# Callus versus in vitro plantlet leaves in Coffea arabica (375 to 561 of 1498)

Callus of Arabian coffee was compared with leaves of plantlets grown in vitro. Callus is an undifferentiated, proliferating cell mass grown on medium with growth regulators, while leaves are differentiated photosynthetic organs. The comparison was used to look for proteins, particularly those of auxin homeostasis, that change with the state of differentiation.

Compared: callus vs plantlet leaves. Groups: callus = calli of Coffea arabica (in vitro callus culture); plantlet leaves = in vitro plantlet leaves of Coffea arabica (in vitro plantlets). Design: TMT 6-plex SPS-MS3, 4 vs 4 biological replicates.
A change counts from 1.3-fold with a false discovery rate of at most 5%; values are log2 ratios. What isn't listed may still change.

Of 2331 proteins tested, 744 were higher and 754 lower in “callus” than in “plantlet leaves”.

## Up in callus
  CDO99844 (Pyruvate kinase 1, cytosolic): +1.5, 4/4 agree, q=4e-07
  CDP06650: +1.5, 4/4 agree, q=3e-06
  CDP09987: +1.5, 4/4 agree, q=2e-07
  CDP03645: +1.5, 4/4 agree, q=1e-07
  CDP20459 (Glutathione S-transferase U9): +1.5, 4/4 agree, q=0.03
  CDP19307 (Phenylacetaldehyde reductase): +1.5, 4/4 agree, q=0.0003
  CDP07438: +1.5, 4/4 agree, q=9e-07
  CDP07840: +1.5, 4/4 agree, q=3e-07
  CDP14027: +1.5, 4/4 agree, q=1e-07
  CDP19299 (Alpha-N-acetylglucosaminidase): +1.5, 4/4 agree, q=2e-05
  CDP10287 (Probable aldo-keto reductase 2): +1.5, 4/4 agree, q=6e-06
  CDP07623 (Cytochrome P450 87A3): +1.5, 4/4 agree, q=0.01
  CDP20599 (Probable prolyl 4-hydroxylase 6): +1.5, 4/4 agree, q=0.002
  Q43299 (Phosphoenolpyruvate carboxylase) from Amaranthus hypochondriacus: +1.5, 4/4 agree, q=1e-06
  CDP00433 (Probable inactive purple acid phosphatase 1): +1.5, 4/4 agree, q=8e-05
  CDP12300 (Malate dehydrogenase, chloroplastic): +1.5, 4/4 agree, q=4e-07
  CDP07006 (Protein argonaute 5): +1.5, 4/4 agree, q=9e-07
  CDP17110: +1.5, 4/4 agree, q=7e-07
  CDP17189: +1.5, 4/4 agree, q=9e-07
  CDP17749 (Glutamate--tRNA ligase, cytoplasmic): +1.4, 4/4 agree, q=1e-06
  CDP07111 (Aquaporin PIP2-2): +1.4, 4/4 agree, q=5e-07
  CDP09731 (Alcohol dehydrogenase-like 7): +1.4, 4/4 agree, q=0.0005
  CDP12145 (Probable polygalacturonase): +1.4, 4/4 agree, q=4e-05
  CDP21488: +1.4, 4/4 agree, q=1e-07
  CDP10303 (Probable aldo-keto reductase 2): +1.4, 4/4 agree, q=4e-07
  CDP18358: +1.4, 4/4 agree, q=2e-05
  CDO99579 (Proline iminopeptidase): +1.4, 4/4 agree, q=1e-06
  CDO99114 (Transmembrane emp24 domain-containing protein p24beta3): +1.4, 4/4 agree, q=7e-07
  CDP15353 (Enolase): +1.4, 4/4 agree, q=1e-07
  CDP21422 (Probable pectinesterase/pectinesterase inhibitor 7): +1.4, 4/4 agree, q=4e-05
  CDP12591 (Berberine bridge enzyme-like 21): +1.4, 4/4 agree, q=4e-06
  CDP01639 (Probable inactive receptor kinase RLK902): +1.4, 4/4 agree, q=7e-05
  CDO98879 (Probable aspartic proteinase GIP2): +1.4, 4/4 agree, q=1e-07
  CDP02599 (PUTATIVE PSEUDOGENE: Putative mitochondrial outer membrane protein porin 5): +1.4, 4/4 agree, q=2e-05
  CDO98334 (Probable 3-hydroxyisobutyrate dehydrogenase-like 1, mitochondrial): +1.4, 4/4 agree, q=0.0001
  CDP10745 (12-oxophytodienoate reductase 1): +1.4, 4/4 agree, q=0.003
  CDP17067: +1.4, 4/4 agree, q=2e-07
  CDP08932 (Tetraspanin-3): +1.4, 4/4 agree, q=4e-05
  CDP10282 (Probable aldo-keto reductase 2): +1.3, 4/4 agree, q=0.01
  CDP19933: +1.3, 4/4 agree, q=0.0003
  CDP18990: +1.3, 4/4 agree, q=1e-06
  CDP06438 (Ferritin-1, chloroplastic): +1.3, 4/4 agree, q=6e-06
  CDO98114: +1.3, 4/4 agree, q=3e-07
  CDP14218: +1.3, 4/4 agree, q=0.008
  CDP03348: +1.3, 4/4 agree, q=3e-06
  CDP04189 (Aspartic proteinase 36): +1.3, 4/4 agree, q=6e-06
  P45582 (Beta-galactosidase) from Asparagus officinalis: +1.3, 4/4 agree, q=0.0003
  CDP03767: +1.3, 4/4 agree, q=0.0007
  CDP03485 (Probable hydroxyacylglutathione hydrolase 2, chloroplastic): +1.3, 4/4 agree, q=4e-06
  CDP02294 (UDP-glucose 6-dehydrogenase 1): +1.3, 4/4 agree, q=4e-05
  CDP17099 (Probable polygalacturonase): +1.3, 4/4 agree, q=1e-05
  CDP09786 (Thaumatin-like protein): +1.3, 4/4 agree, q=6e-05
  COMT (Caffeic acid 3-O-methyltransferase) from Coffea arabica: +1.3, 4/4 agree, q=4e-06
  CDP03586 (Probable plastidic glucose transporter 3): +1.3, 4/4 agree, q=8e-06
  CDP20822 (Kunitz trypsin inhibitor 5): +1.3, 4/4 agree, q=0.01
  CDP07587 (Allene oxide synthase 2, chloroplastic): +1.3, 4/4 agree, q=2e-07
  CDP05926 (Proton pump-interactor 3B): +1.3, 4/4 agree, q=5e-07
  CDP07763: +1.3, 4/4 agree, q=0.002
  CDP04827 (Pleiotropic drug resistance protein 1): +1.3, 4/4 agree, q=2e-05
  CDP12590 (Berberine bridge enzyme-like 21): +1.2, 4/4 agree, q=1e-06
  CDP18960: +1.2, 4/4 agree, q=0.02
  CDO98407 (L-Ala-D/L-amino acid epimerase): +1.2, 4/4 agree, q=6e-06
  CDO99322 (3-isopropylmalate dehydratase large subunit, chloroplastic): +1.2, 4/4 agree, q=0.0002
  CDO98315 (Glutamine synthetase nodule isozyme): +1.2, 4/4 agree, q=0.0008
  ENO1 (Enolase 1, chloroplastic) from Arabidopsis thaliana: +1.2, 4/4 agree, q=0.0006
  CDP15577 (Succinate dehydrogenase subunit 6, mitochondrial): +1.2, 4/4 agree, q=4e-06
  CDP08090 (2-alkenal reductase (NADP(+)-dependent)): +1.2, 4/4 agree, q=0.002
  CDP06113 (Probable glutathione S-transferase MSR-1): +1.2, 4/4 agree, q=3e-06
  CDO97351 (Fatty acid amide hydrolase): +1.2, 4/4 agree, q=5e-07
  CDP18705: +1.2, 4/4 agree, q=5e-05
  CDP04453 (Pyrophosphate--fructose 6-phosphate 1-phosphotransferase subunit beta 2): +1.2, 4/4 agree, q=5e-07
  CDP13499 (Probable sugar phosphate/phosphate translocator At2g25520): +1.2, 4/4 agree, q=9e-05
  CDP02507: +1.2, 4/4 agree, q=0.0002
  CDP05326: +1.2, 4/4 agree, q=2e-07
  CDO99115 (Stem-specific protein TSJT1): +1.2, 4/4 agree, q=0.0005
  CDP05639 (ABC transporter C family member 2): +1.2, 4/4 agree, q=2e-05
  CDP20358 (Probable aldo-keto reductase 2): +1.2, 4/4 agree, q=2e-07
  CDP01424: +1.2, 4/4 agree, q=2e-05
  CDO97025 (Diaminopimelate decarboxylase 1, chloroplastic): +1.2, 4/4 agree, q=2e-06
  CDP02681: +1.2, 4/4 agree, q=0.009
  CDP18893 (Phenylacetaldehyde reductase): +1.2, 4/4 agree, q=6e-05
  CDP01568 (Nicotinamidase 1): +1.2, 4/4 agree, q=8e-06
  CDP06868 (Secoisolariciresinol dehydrogenase): +1.2, 4/4 agree, q=1e-05
  CDP00589 (Putative late blight resistance protein homolog R1A-10): +1.2, 4/4 agree, q=1e-05
  CDP15766 (Succinate dehydrogenase [ubiquinone] iron-sulfur subunit 2, mitochondrial): +1.2, 4/4 agree, q=1e-06
  CDP16029: +1.2, 4/4 agree, q=2e-07
  CDO99529 (Non-classical arabinogalactan protein 30): +1.1, 4/4 agree, q=2e-06
  CDP18868: +1.1, 4/4 agree, q=3e-05
  CDP00291 (Alpha-amylase 3, chloroplastic): +1.1, 4/4 agree, q=6e-06
  CDP16721 (Glycerophosphodiester phosphodiesterase GDPD1, chloroplastic): +1.1, 4/4 agree, q=7e-07
  CDP08198 (ATP-dependent 6-phosphofructokinase 7): +1.1, 4/4 agree, q=2e-07
  CDP01913 (Peptidyl-prolyl cis-trans isomerase Pin1): +1.1, 4/4 agree, q=0.0008
  CDP11459 (Glutathione transferase GST 23): +1.1, 4/4 agree, q=0.003

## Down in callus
  psaB (Photosystem I P700 chlorophyll a apoprotein A2) from Coffea arabica: -2.0, 4/4 agree, q=2e-05
  CDP06329 (Chlorophyll a-b binding protein 21, chloroplastic): -2.0, 4/4 agree, q=4e-05
  CDP06951 (Flagellar radial spoke protein 5): -2.0, 4/4 agree, q=4e-06
  CDP10405: -2.0, 4/4 agree, q=4e-07
  CDP07342 (Thioredoxin-like protein CDSP32, chloroplastic): -2.0, 4/4 agree, q=1e-06
  CDP05164 (BAHD acyltransferase DCR): -2.0, 4/4 agree, q=3e-06
  CDP19204 (Magnesium-chelatase subunit ChlH, chloroplastic): -2.0, 4/4 agree, q=0.0001
  CDP20151 (Cytosolic sulfotransferase 15): -2.0, 4/4 agree, q=0.003
  CDP03683 (Probable histone H2A variant 1): -2.0, 4/4 agree, q=7e-05
  CDP17284 (Aspartyl protease AED3): -2.0, 4/4 agree, q=1e-05
  CDP11872: -2.0, 4/4 agree, q=0.004
  CDP06976 (2-carboxy-D-arabinitol-1-phosphatase): -2.0, 4/4 agree, q=0.002
  CDP20451 (Cytochrome P450 71A4): -1.9, 4/4 agree, q=2e-07
  HSP70-7 (Heat shock 70 kDa protein 7, chloroplastic) from Arabidopsis thaliana: -1.9, 4/4 agree, q=1e-07
  CDP08969 (Histone H4): -1.9, 4/4 agree, q=4e-07
  CDP07308: -1.9, 4/4 agree, q=1e-05
  CDO98083 (D-glycerate 3-kinase, chloroplastic): -1.9, 4/4 agree, q=3e-05
  rbcL (Ribulose bisphosphate carboxylase large chain) from Watsonia angusta: -1.9, 4/4 agree, q=1e-06
  CDP15352 (Peroxiredoxin-2E, chloroplastic): -1.9, 4/4 agree, q=9e-07
  CDP10519 (Adenylate kinase 5, chloroplastic): -1.9, 4/4 agree, q=9e-05
  CDP19840 (Trans-resveratrol di-O-methyltransferase): -1.9, 4/4 agree, q=1e-05
  XMT1 (7-methylxanthosine synthase 1) from Coffea arabica: -1.9, 4/4 agree, q=5e-07
  CDP01333 (Patatin-like protein 2): -1.9, 4/4 agree, q=9e-05
  CDP02680: -1.9, 4/4 agree, q=5e-07
  CDO99815 (Malate dehydrogenase): -1.9, 4/4 agree, q=0.0001
  CDO98975: -1.9, 4/4 agree, q=1e-06
  CDO98174 (Protein AUXIN RESPONSE 4): -1.9, 4/4 agree, q=0.0002
  CDO98378 (Beta-glucosidase 44): -1.9, 4/4 agree, q=0.0004
  CDP16053 (Uncharacterized oxidoreductase At1g06690, chloroplastic): -1.9, 4/4 agree, q=2e-07
  TUFB1 (Elongation factor Tu, chloroplastic) from Glycine max: -1.9, 4/4 agree, q=5e-05
  CDP01168 (ATP synthase delta chain, chloroplastic): -1.9, 4/4 agree, q=0.0002
  CDO98117 (Monothiol glutaredoxin-S15, mitochondrial): -1.9, 4/4 agree, q=0.0001
  CDP21840: -1.9, 4/4 agree, q=0.04
  psbB (Photosystem II CP47 reaction center protein) from Populus alba: -1.9, 4/4 agree, q=1e-05
  CDP04248: -1.9, 4/4 agree, q=0.0002
  CDP16439 (Peroxidase 12): -1.9, 4/4 agree, q=2e-07
  CDP13862 (Superoxide dismutase): -1.8, 4/4 agree, q=0.001
  CDP05852 (Chlorophyll a-b binding protein of LHCII type III, chloroplastic): -1.8, 4/4 agree, q=7e-06
  CDP05165 (Sec-independent protein translocase protein TATB, chloroplastic): -1.8, 4/4 agree, q=7e-07
  CDP04188: -1.8, 4/4 agree, q=0.0005
  CDP18584: -1.8, 4/4 agree, q=3e-06
  CDO97809 (17.4 kDa class III heat shock protein): -1.8, 4/4 agree, q=0.0009
  psbA (Photosystem II protein D1) from Coffea arabica: -1.8, 4/4 agree, q=4e-06
  CDP15888 (Trans-resveratrol di-O-methyltransferase): -1.8, 4/4 agree, q=1e-05
  CDP11479: -1.8, 4/4 agree, q=7e-05
  CDO98024 (Photosystem I reaction center subunit VI, chloroplastic): -1.8, 4/4 agree, q=0.003
  CDP13257: -1.8, 4/4 agree, q=2e-05
  CDP10189 (Class V chitinase): -1.8, 4/4 agree, q=0.002
  CDP07719 (30S ribosomal protein 2, chloroplastic): -1.8, 4/4 agree, q=0.03
  CDP04687 (Magnesium-chelatase subunit ChlI, chloroplastic): -1.8, 4/4 agree, q=4e-08
  CDP08484: -1.8, 4/4 agree, q=2e-07
  EGY3 (Probable zinc metalloprotease EGY3, chloroplastic) from Oryza sativa: -1.8, 4/4 agree, q=0.0009
  CDP07338: -1.8, 4/4 agree, q=0.0004
  CDP05278 (Alpha-L-fucosidase 1): -1.8, 4/4 agree, q=0.001
  CDO99239 (Probable voltage-gated potassium channel subunit beta): -1.8, 4/4 agree, q=0.0004
  CDP15690 (Pectin acetylesterase 8): -1.8, 4/4 agree, q=1e-06
  CDP06107: -1.7, 4/4 agree, q=7e-07
  atpA (ATP synthase subunit alpha, chloroplastic) from Lemna minor: -1.7, 4/4 agree, q=4e-05
  CDP14521: -1.7, 4/4 agree, q=8e-05
  CDP09141: -1.7, 4/4 agree, q=0.0002
  CDO98455 (Protein ASPARTIC PROTEASE IN GUARD CELL 1): -1.7, 4/4 agree, q=0.0001
  CDP11412 (Abscisic stress-ripening protein 2): -1.7, 4/4 agree, q=2e-06
  CDP12275 (Photosynthetic NDH subunit of subcomplex B 4, chloroplastic): -1.7, 4/4 agree, q=0.007
  CDP11110 (Probable ribose-5-phosphate isomerase 3, chloroplastic): -1.7, 4/4 agree, q=0.002
  CDP09100 (D-xylose-proton symporter-like 3, chloroplastic): -1.7, 4/4 agree, q=0.003
  CDP07798 (Ferredoxin-thioredoxin reductase, variable chain): -1.7, 4/4 agree, q=0.003
  CDP06330 (Chlorophyll a-b binding protein 21, chloroplastic): -1.7, 4/4 agree, q=7e-05
  CDP02499 (Triacylglycerol lipase OBL1): -1.7, 4/4 agree, q=4e-05
  CDO98234 (Protein LOW PSII ACCUMULATION 3, chloroplastic): -1.7, 4/4 agree, q=2e-05
  CDP08231 (Vacuolar-processing enzyme): -1.7, 4/4 agree, q=2e-05
  psbB (Photosystem II CP47 reaction center protein) from Chlorokybus atmophyticus: -1.7, 4/4 agree, q=5e-05
  CDO99520 (30S ribosomal protein S5, chloroplastic): -1.7, 4/4 agree, q=0.0005
  CDP18853 (Protein TIC 55, chloroplastic): -1.7, 4/4 agree, q=9e-05
  CDP04419 (Aminomethyltransferase, mitochondrial): -1.7, 4/4 agree, q=2e-05
  CDP00367: -1.7, 4/4 agree, q=1e-05
  CDP02496: -1.7, 4/4 agree, q=8e-06
  rps7-A (Small ribosomal subunit protein uS7cz/uS7cy) from Coffea arabica: -1.7, 4/4 agree, q=0.006
  CDO96855 (Probable complex I intermediate-associated protein 30): -1.7, 4/4 agree, q=1e-06
  P12782 (Phosphoglycerate kinase, chloroplastic) from Triticum aestivum: -1.7, 4/4 agree, q=0.0001
  CDP15947 (Peroxidase 4): -1.6, 4/4 agree, q=0.0003
  rbcL (Ribulose bisphosphate carboxylase large chain) from Lolium perenne: -1.6, 4/4 agree, q=2e-05
  CDP07788 (Carotenoid 9,10(9',10')-cleavage dioxygenase 1): -1.6, 4/4 agree, q=2e-06
  CDP04181 (Probable membrane-associated 30 kDa protein, chloroplastic): -1.6, 4/4 agree, q=5e-07
  CDO97622 (Stromal 70 kDa heat shock-related protein, chloroplastic): -1.6, 4/4 agree, q=2e-06
  CDP03552 (Protease Do-like 2, chloroplastic): -1.6, 4/4 agree, q=0.0003
  CDP15100: -1.6, 4/4 agree, q=4e-07
  CDP09015: -1.6, 4/4 agree, q=5e-08
  CDP21374: -1.6, 4/4 agree, q=0.0001
  CDP04950: -1.6, 4/4 agree, q=6e-07
  CDO96854 (Protein HIGH CHLOROPHYLL FLUORESCENCE PHENOTYPE 173, chloroplastic): -1.6, 4/4 agree, q=3e-06
  CDP00574: -1.6, 4/4 agree, q=0.0004
  CDP15270 (Probable pectinesterase/pectinesterase inhibitor 40): -1.6, 4/4 agree, q=5e-07
  CDP15072 (CBBY-like protein): -1.6, 4/4 agree, q=0.0003
  CDP10829 (Endochitinase EP3): -1.6, 4/4 agree, q=2e-07